hns, DNA-binding protein in Citrobacter rodentium

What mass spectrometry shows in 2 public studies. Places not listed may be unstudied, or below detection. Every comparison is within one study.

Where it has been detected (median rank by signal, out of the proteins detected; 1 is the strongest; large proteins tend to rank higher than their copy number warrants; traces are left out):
colon epithelium (Mus musculus with Citrobacter rodentium) | rank 3100 of 6300 (1 study)

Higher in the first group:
EpCAM+ colonic epithelial cells sorted from distal colon of C57BL/6 mice; wild-type C. rodentium-attached cells (6 dpi) vs uninfected: 24× (n=3)
EpCAM+ colonic epithelial cells sorted from distal colon of C57BL/6 mice; CRM12 C. rodentium-attached cells (6 dpi) vs uninfected: 7.4× (n=3)
EpCAM+ colonic epithelial cells sorted from distal colon of C57BL/6 mice; C. rodentium-attached vs non-attached cells, wild-type infection at 6 dpi: 9.8× (n=3)
EpCAM+ colonic epithelial cells sorted from distal colon of C57BL/6 mice; C. rodentium-attached vs non-attached cells, CRM12 infection at 6 dpi: 4.7× (n=3)